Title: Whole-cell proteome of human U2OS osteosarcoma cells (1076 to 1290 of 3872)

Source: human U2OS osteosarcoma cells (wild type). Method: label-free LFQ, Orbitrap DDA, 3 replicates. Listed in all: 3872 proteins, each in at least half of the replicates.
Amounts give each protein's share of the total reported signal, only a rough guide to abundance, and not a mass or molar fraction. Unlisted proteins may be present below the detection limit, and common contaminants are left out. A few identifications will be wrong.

Protein tweety homolog 3 (TTYH3): 0.013%; Serine/threonine-protein phosphatase 4 catalytic subunit (PPP4C): 0.013%; Mitochondrial 2-oxoglutarate/malate carrier protein (SLC25A11): 0.013%; Acylamino-acid-releasing enzyme (APEH): 0.013%; Protein transport protein Sec23A (SEC23A): 0.013%; Dual specificity protein phosphatase 3 (DUSP3): 0.013%; Reticulon-1 (RTN1): 0.013%; Serine/threonine-protein kinase PAK 2 (PAK2): 0.013%; Mitochondrial import receptor subunit TOM70 (TOMM70): 0.013%; C-terminal-binding protein 2 (CTBP2): 0.013%; Protein transport protein Sec23B (SEC23B): 0.013%; Non-histone chromosomal protein HMG-14 (HMGN1): 0.013%; Annexin A4 (ANXA4): 0.013%; Calpain-1 catalytic subunit (CAPN1): 0.013%; Ubiquitin recognition factor in ER-associated degradation protein 1 (UFD1): 0.013%; Beta-2-microglobulin (B2M): 0.013%; OCIA domain-containing protein 1 (OCIAD1): 0.013%; Exportin-7 (XPO7): 0.013%; L-aminoadipate-semialdehyde dehydrogenase-phosphopantetheinyl transferase (AASDHPPT): 0.013%; Protein transport protein Sec61 subunit gamma (SEC61G): 0.013%; Dynactin subunit 1 (DCTN1): 0.013%; Structural maintenance of chromosomes protein 1A (SMC1A): 0.013%.
UDP-glucose 6-dehydrogenase (UGDH): 0.013%; Large neutral amino acids transporter small subunit 1 (SLC7A5): 0.013%; Histone deacetylase complex subunit SAP18 (SAP18): 0.013%; Cathepsin B (CTSB): 0.013%; Erlin-2 (ERLIN2): 0.013%; N-acetyl-D-glucosamine kinase (NAGK): 0.013%; NAD(P)H-hydrate epimerase (NAXE): 0.013%; Plastin-3 (PLS3): 0.013%; Symplekin (SYMPK): 0.013%; Sodium/potassium-transporting ATPase subunit beta-1 (ATP1B1): 0.013%; mRNA turnover protein 4 homolog (MRTO4): 0.013%; ATPase inhibitor, mitochondrial (ATP5IF1): 0.013%; Isocitrate dehydrogenase [NAD] subunit alpha, mitochondrial (IDH3A): 0.013%; Protein S100-A16 (S100A16): 0.013%; Mitochondrial import inner membrane translocase subunit TIM50 (TIMM50): 0.013%; Jupiter microtubule associated homolog 2 (JPT2): 0.013%; Ribosome biogenesis protein WDR12 (WDR12): 0.013%; Ribonucleoside-diphosphate reductase large subunit (RRM1): 0.013%; Condensin complex subunit 3 (NCAPG): 0.013%; Nardilysin (NRDC): 0.013%; Dolichyl-diphosphooligosaccharide--protein glycosyltransferase subunit STT3B (STT3B): 0.013%; Sepiapterin reductase (SPR): 0.013%.
Four and a half LIM domains protein 1 (FHL1): 0.013%; Microtubule-associated protein 1A (MAP1A): 0.013%; Nucleoporin SEH1 (SEH1L): 0.013%; Clustered mitochondria protein homolog (CLUH): 0.013%; Splicing factor 3A subunit 2 (SF3A2): 0.013%; Annexin A11 (ANXA11): 0.013%; Elongin-B (ELOB): 0.013%; Adenylate kinase 4, mitochondrial (AK4): 0.013%; Glycerol-3-phosphate dehydrogenase, mitochondrial (GPD2): 0.013%; N-alpha-acetyltransferase 10 (NAA10): 0.013%; ADP-ribosylation factor-like protein 3 (ARL3): 0.013%; ATP-dependent 6-phosphofructokinase, muscle type (PFKM): 0.013%; Splicing factor 3B subunit 6 (SF3B6): 0.013%; Ribosome biogenesis protein BMS1 homolog (BMS1): 0.013%; Golgi apparatus protein 1 (GLG1): 0.013%; Phosphoribosylformylglycinamidine synthase (PFAS): 0.013%; Mitochondrial import receptor subunit TOM22 homolog (TOMM22): 0.012%; Putative protein-lysine deacylase ABHD14B (ABHD14B): 0.012%; Bifunctional 3'-phosphoadenosine 5'-phosphosulfate synthase 1 (PAPSS1): 0.012%; CAAX prenyl protease 1 homolog (ZMPSTE24): 0.012%; Enhancer of mRNA-decapping protein 4 (EDC4): 0.012%; TATA-binding protein-associated factor 2N (TAF15): 0.012%.
E3 ubiquitin/ISG15 ligase TRIM25 (TRIM25): 0.012%; Guanine nucleotide-binding protein G(i) subunit alpha-3 (GNAI3): 0.012%; Methylosome protein WDR77 (WDR77): 0.012%; Proteasome activator complex subunit 4 (PSME4): 0.012%; Nuclear mitotic apparatus protein 1 (NUMA1): 0.012%; 60S ribosome subunit biogenesis protein NIP7 homolog (NIP7): 0.012%; Serine/threonine-protein phosphatase PP1-gamma catalytic subunit (PPP1CC): 0.012%; NADH dehydrogenase [ubiquinone] iron-sulfur protein 3, mitochondrial (NDUFS3): 0.012%; AP-2 complex subunit mu (AP2M1): 0.012%; ATP synthase peripheral stalk subunit d, mitochondrial (ATP5PD): 0.012%; Translation initiation factor eIF2B subunit alpha (EIF2B1): 0.012%; Bcl-2-associated transcription factor 1 (BCLAF1): 0.012%; Calponin-2 (CNN2): 0.012%; Farnesyl pyrophosphate synthase (FDPS): 0.012%; Importin subunit alpha-3 (KPNA4): 0.012%; Electrogenic aspartate/glutamate antiporter SLC25A13, mitochondrial (SLC25A13): 0.012%; Vesicular integral-membrane protein VIP36 (LMAN2): 0.012%; Protein DEK (DEK): 0.012%; Transmembrane emp24 domain-containing protein 2 (TMED2): 0.012%; Zinc finger RNA-binding protein (ZFR): 0.012%; Thymidylate kinase (DTYMK): 0.012%; ATP-binding cassette sub-family D member 3 (ABCD3): 0.012%.
Mitochondrial Rho GTPase 2 (RHOT2): 0.012%; Solute carrier family 2, facilitated glucose transporter member 1 (SLC2A1): 0.012%; Sodium/potassium-transporting ATPase subunit beta-3 (ATP1B3): 0.012%; Replication factor C subunit 2 (RFC2): 0.012%; DNA-directed RNA polymerase III subunit RPC4 (POLR3D): 0.012%; Procollagen galactosyltransferase 1 (COLGALT1): 0.012%; COP9 signalosome complex subunit 4 (COPS4): 0.012%; Transmembrane emp24 domain-containing protein 9 (TMED9): 0.012%; Splicing factor 1 (SF1): 0.012%; AH receptor-interacting protein (AIP): 0.012%; Proteasome subunit alpha type-2 (PSMA2): 0.012%; 3-beta-hydroxysteroid-Delta(8),Delta(7)-isomerase (EBP): 0.012%; 3'-5' exoribonuclease HELZ2 (HELZ2): 0.012%; N-alpha-acetyltransferase 50 (NAA50): 0.012%; AMP deaminase 2 (AMPD2): 0.012%; Low molecular weight phosphotyrosine protein phosphatase (ACP1): 0.012%; Pescadillo homolog (PES1): 0.012%; Calcium/calmodulin-dependent protein kinase type II subunit gamma (CAMK2G): 0.012%; Very-long-chain enoyl-CoA reductase (TECR): 0.012%; Cleavage stimulation factor subunit 1 (CSTF1): 0.012%; NAD(P) transhydrogenase, mitochondrial (NNT): 0.012%; Prolyl 3-hydroxylase OGFOD1 (OGFOD1): 0.012%.
Interleukin-18 (IL18): 0.012%; Dynamin-2 (DNM2): 0.012%; Nucleolar protein 56 (NOP56): 0.012%; Ribosome biogenesis protein BOP1 (BOP1): 0.012%; UV excision repair protein RAD23 homolog A (RAD23A): 0.012%; Serrate RNA effector molecule homolog (SRRT): 0.012%; Probable ATP-dependent RNA helicase DDX47 (DDX47): 0.012%; Vacuolar protein sorting-associated protein 29 (VPS29): 0.012%; Sorting nexin-1 (SNX1): 0.012%; Peptidyl-prolyl cis-trans isomerase FKBP2 (FKBP2): 0.012%; Coatomer subunit epsilon (COPE): 0.011%; Tubulin beta-4A chain (TUBB4A): 0.011%; Dynactin subunit 2 (DCTN2): 0.011%; Catenin delta-1 (CTNND1): 0.011%; ATP synthase F(0) complex subunit e, mitochondrial (ATP5ME): 0.011%; Acetyl-CoA acetyltransferase, cytosolic (ACAT2): 0.011%; NADH dehydrogenase [ubiquinone] 1 beta subcomplex subunit 11, mitochondrial (NDUFB11): 0.011%; Protein-lysine N-trimethyltransferase SMYD5 (SMYD5): 0.011%; Metastasis-associated protein MTA2 (MTA2): 0.011%; Ubiquitin carboxyl-terminal hydrolase 39 (USP39): 0.011%; Band 4.1-like protein 3 (EPB41L3): 0.011%; 3-mercaptopyruvate sulfurtransferase (MPST): 0.011%.
Secretory carrier-associated membrane protein 3 (SCAMP3): 0.011%; Caveolae-associated protein 1 (CAVIN1): 0.011%; CXXC motif containing zinc binding protein (CZIB): 0.011%; Cleavage and polyadenylation specificity factor subunit 7 (CPSF7): 0.011%; Nuclear pore complex protein Nup155 (NUP155): 0.011%; Adenylate kinase 2, mitochondrial (AK2): 0.011%; Oxygen-dependent coproporphyrinogen-III oxidase, mitochondrial (CPOX): 0.011%; Sterol carrier protein 2 (SCP2): 0.011%; Aspartyl aminopeptidase (DNPEP): 0.011%; Fatty acid CoA ligase Acsl3 (ACSL3): 0.011%; H/ACA ribonucleoprotein complex subunit 1 (GAR1): 0.011%; Nucleolar protein 58 (NOP58): 0.011%; Src substrate cortactin (CTTN): 0.011%; Protein-L-isoaspartate(D-aspartate) O-methyltransferase (PCMT1): 0.011%; Ras suppressor protein 1 (RSU1): 0.011%; Serine/threonine-protein kinase VRK1 (VRK1): 0.011%; Core histone macro-H2A.2 (MACROH2A2): 0.011%; Nuclear pore complex protein Nup133 (NUP133): 0.011%; UDP-glucose 4-epimerase (GALE): 0.011%; YTH domain-containing family protein 2 (YTHDF2): 0.011%; Ubiquitin-conjugating enzyme E2 Z (UBE2Z): 0.011%; Vesicle transport protein GOT1B (GOLT1B): 0.011%.
Vesicle-fusing ATPase (NSF): 0.011%; Protein SON (SON): 0.011%; Glucosamine 6-phosphate N-acetyltransferase (GNPNAT1): 0.011%; Amidophosphoribosyltransferase (PPAT): 0.011%; Protein cholesin (CHLSN): 0.011%; Cytoskeleton-associated protein 5 (CKAP5): 0.011%; Host cell factor 1 (HCFC1): 0.011%; AP-2 complex subunit alpha-1 (AP2A1): 0.011%; Lysocardiolipin acyltransferase 1 (LCLAT1): 0.011%; Pachytene checkpoint protein 2 homolog (TRIP13): 0.011%; Translin-associated protein X (TSNAX): 0.011%; Hepatoma-derived growth factor-related protein 2 (HDGFL2): 0.011%; Alpha-N-acetylgalactosaminidase (NAGA): 0.011%; 2',3'-cyclic-nucleotide 3'-phosphodiesterase (CNP): 0.011%; Cell division cycle 5-like protein (CDC5L): 0.011%; Intermembrane lipid transfer protein VPS13C (VPS13C): 0.011%; F-box only protein 22 (FBXO22): 0.011%; Ataxin-2-like protein (ATXN2L): 0.011%; Replication factor C subunit 4 (RFC4): 0.011%; Cytochrome c oxidase subunit 6C (COX6C): 0.011%; A-kinase anchor protein 12 (AKAP12): 0.011%; Gamma-glutamyl hydrolase (GGH): 0.011%.
Band 4.1-like protein 2 (EPB41L2): 0.011%; U5 small nuclear ribonucleoprotein 40 kDa protein (SNRNP40): 0.011%; Protein NipSnap homolog 2 (NIPSNAP2): 0.011%; Tumor susceptibility gene 101 protein (TSG101): 0.011%; Succinate dehydrogenase cytochrome b560 subunit, mitochondrial (SDHC): 0.011%; Protein phosphatase 1 regulatory subunit 7 (PPP1R7): 0.011%; Acyl-coenzyme A thioesterase 1 (ACOT1/ACOT2): 0.011%; Uroporphyrinogen decarboxylase (UROD): 0.011%; Serine/threonine-protein phosphatase 2A 56 kDa regulatory subunit epsilon isoform (PPP2R5E): 0.011%; Catenin alpha-1 (CTNNA1): 0.011%; EF-hand domain-containing protein D2 (EFHD2): 0.011%; Zinc finger protein RFP (TRIM27): 0.011%; Protein NDRG3 (NDRG3): 0.011%; Endoplasmic reticulum-Golgi intermediate compartment protein 2 (ERGIC2): 0.011%; Signal recognition particle subunit SRP54 (SRP54): 0.011%; Cystatin-B (CSTB): 0.011%; U2 snRNP-associated SURP motif-containing protein (U2SURP): 0.011%; Cathepsin D (CTSD): 0.011%; NADH dehydrogenase [ubiquinone] flavoprotein 1, mitochondrial (NDUFV1): 0.011%; GTPase NRas (NRAS/KRAS/HRAS): 0.011%; Small ribosomal subunit protein uS17m (MRPS17): 0.011%; Protein kinase C and casein kinase substrate in neurons protein 3 (PACSIN3): 0.011%.
E3 ubiquitin-protein ligase RBX1 (RBX1): 0.011%; Proteasome subunit beta type-8 (PSMB8): 0.011%; Small COPII coat GTPase SAR1B (SAR1B): 0.011%; SH3 domain-binding glutamic acid-rich-like protein 3 (SH3BGRL3): 0.011%; DnaJ homolog subfamily C member 7 (DNAJC7): 0.011%; Cytoplasmic aconitate hydratase (ACO1): 0.01%; Heterogeneous nuclear ribonucleoprotein H2 (HNRNPH2): 0.01%; Peptidyl-prolyl cis-trans isomerase C (PPIC): 0.01%; Large ribosomal subunit protein bL12m (MRPL12): 0.01%; Nucleolar complex protein 2 homolog (NOC2L): 0.01%; PDZ and LIM domain protein 4 (PDLIM4): 0.01%; Cytoplasmic dynein 1 intermediate chain 2 (DYNC1I2): 0.01%; NEDD8-conjugating enzyme Ubc12 (UBE2M): 0.01%; Dynein axonemal assembly factor 5 (DNAAF5): 0.01%; Nuclear pore complex protein Nup205 (NUP205): 0.01%; PCI domain-containing protein 2 (PCID2): 0.01%; Lymphokine-activated killer T-cell-originated protein kinase (PBK): 0.01%.